## EFEMP2 (EGF-containing fibulin-like extracellular matrix protein 2) in Macaca mulatta

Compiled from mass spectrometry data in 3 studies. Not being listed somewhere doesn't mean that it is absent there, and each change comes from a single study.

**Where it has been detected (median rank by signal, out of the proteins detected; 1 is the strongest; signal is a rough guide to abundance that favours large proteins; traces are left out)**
- cerebrospinal fluid: no. 220 of 750 (1 study)
- fallopian tube: no. 760 of 6400 (1 study)
- uterus: no. 670 of 4800 (1 study)
- aortic arch: no. 900 of 4800 (1 study)
- carotid artery: no. 970 of 4500 (1 study)
- femoral vein: no. 1300 of 3300 (1 study)
- femoral artery: no. 1500 of 3500 (1 study)
- ovary: no. 2000 of 4400 (1 study)
- thyroid gland: no. 2300 of 5000 (1 study)
- cecum: no. 2800 of 6500 (1 study)
- skin of back: no. 2900 of 5300 (1 study)
- pituitary gland: no. 3600 of 7200 (1 study)
- ileocecum: no. 3100 of 5300 (1 study)
- lung: no. 3300 of 6200 (1 study)
- duodenum: no. 3600 of 5900 (1 study)
- stomach: no. 3900 of 6600 (1 study)
- adrenal gland: no. 4500 of 7100 (1 study)

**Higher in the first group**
- elderly (23-27 years) vs juvenile (3 years) — aortic arch of female rhesus macaques — 2.6-fold (n=4)

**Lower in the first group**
- gestation day 110 vs day 85 — albumin-depleted amniotic fluid from pregnant rhesus macaques — 1.5-fold (n=7)
- gestation day 135 vs day 85 — albumin-depleted amniotic fluid from pregnant rhesus macaques — 1.6-fold (n=7)